Os01g0756600 – Os01g0756600 protein in Oryza sativa

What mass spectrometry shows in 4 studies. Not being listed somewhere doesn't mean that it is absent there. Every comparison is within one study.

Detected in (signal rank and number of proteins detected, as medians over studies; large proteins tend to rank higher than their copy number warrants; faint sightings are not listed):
* shoot: #1700 of 4300 (1 study)
* shoot (Oryza sativa with Rhizoctonia solani): #1900 of 4300 (1 study)
* leaf: #4000 of 7700 (2 studies, 3900 to 4200)

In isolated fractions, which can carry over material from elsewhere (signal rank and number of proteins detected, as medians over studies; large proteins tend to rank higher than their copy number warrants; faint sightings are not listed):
* leaf sheath, plasma membrane: #450 of 1900 (1 study)
* shoot, extracellular vesicles: #740 of 3900 (1 study)
* shoot, extracellular vesicles (Oryza sativa with Rhizoctonia solani): #840 of 3300 (1 study)

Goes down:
* 150 mM NaCl (12 h) vs untreated, in leaves of two-week-old hydroponically grown rice plants: 1.6x (n=3)

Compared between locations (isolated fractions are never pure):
* seed vs leaf, in Oryza sativa: 2.4x lower (n=3)